pcn-1 (Proliferating cell nuclear antigen) in Caenorhabditis elegans

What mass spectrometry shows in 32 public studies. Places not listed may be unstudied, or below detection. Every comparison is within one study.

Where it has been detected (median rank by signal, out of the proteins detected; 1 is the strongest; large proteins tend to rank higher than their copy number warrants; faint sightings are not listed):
  embryo | no. 220 of 1900 (1 study)
  whole body | no. 640 of 4900 (10 studies, middle half 470 to 1000)
  whole organism | no. 610 of 4100 (6 studies, 420 to 760)
  whole worm | no. 370 of 1400 (1 study)
  whole animal | no. 730 of 4700 (4 studies, 310 to 1100)
  young adult | no. 830 of 4900 (3 studies, 680 to 1700)
  germline | no. 440 of 720 (1 study)
  gonad | no. 830 of 2500 (1 study)
  gravid adult | no. 980 of 3400 (1 study)
  larva | no. 1100 of 3300 (1 study)
  dauer larva | no. 1100 of 3100 (1 study)
  L4 larva | no. 1600 of 6000 (1 study)
  intestine | no. 1000 of 2100 (1 study)
  adult worm | no. 1100 of 2100 (1 study)

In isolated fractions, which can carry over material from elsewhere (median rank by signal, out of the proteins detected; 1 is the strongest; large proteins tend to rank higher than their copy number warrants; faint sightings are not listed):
  whole-animal lysate, soluble fraction | no. 630 of 4000 (1 study)
  whole animal, insoluble fraction | no. 720 of 3900 (1 study)

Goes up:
  day 6 vs day 0, wild type — insoluble protein aggregates from Caenorhabditis elegans — 1.6x (n=3)
  day 5 vs day 1 of adulthood, wild type — whole adult C. elegans worms — 1.8x (n=4)
  200 µg/mL silica nanoparticles vs water mock control — whole 4-day-old adult Caenorhabditis elegans EG1285 unc-47p::GFP GABAergic reporter worms — 1.7x (n=6)

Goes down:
  added Hsp16.2 vs no added chaperone — insoluble fraction of lysate from non-synchronized hsp-17 deletion Caenorhabditis elegans heated at 37 °C — 5.3x (n=4)

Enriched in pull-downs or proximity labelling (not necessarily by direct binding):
  anti-Lys48-linked polyubiquitin IP vs anti-FLAG control IP — immunoprecipitates from wild-type Caenorhabditis elegans at day 5 of adulthood — 6.9x (n=3)
  GCN-1 pull-down vs N2 control — GFP-Trap pull-downs from Caenorhabditis elegans — 3.2x (n=3)
  Sip1 pull-down vs pre-immune serum control, at 37 °C — antiserum co-immunoprecipitations from lysate of mixed-stage Caenorhabditis elegans worms — 2.8x (n=3)

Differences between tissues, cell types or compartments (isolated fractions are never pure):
  gonad vs intestine, tissue pooled from five worms — Caenorhabditis elegans — 2.4x higher (n=4)
  gonad vs intestine — Caenorhabditis elegans — 13x higher (n=3)